# rabn-5, FYVE-type domain-containing protein in Caenorhabditis elegans

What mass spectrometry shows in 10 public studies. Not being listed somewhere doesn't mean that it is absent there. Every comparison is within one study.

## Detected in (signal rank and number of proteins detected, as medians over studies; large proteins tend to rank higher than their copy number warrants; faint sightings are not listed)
  young adult: #1500 of 5400 (1 study)
  whole organism: #2000 of 4800 (4 studies, 1300 to 2900)
  whole body: #3000 of 4900 (2 studies, 2600 to 3400)
  whole animal: #3200 of 5200 (2 studies, 2900 to 3500)

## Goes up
  rpn-6 RNAi vs empty vector RNAi, in whole day 5 adult Caenorhabditis elegans worms: quantified only in rpn-6 RNAi (n=3)

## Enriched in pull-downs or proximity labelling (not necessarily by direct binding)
  Sip1 pull-down vs pre-immune serum control, at 37 °C, in antiserum co-immunoprecipitations from lysate of mixed-stage Caenorhabditis elegans worms: 7.8-fold (n=3)
  Hsp16.2 pull-down vs pre-immune serum control, at 37 °C, in antiserum co-immunoprecipitations from lysate of mixed-stage Caenorhabditis elegans worms: 6.1-fold (n=3)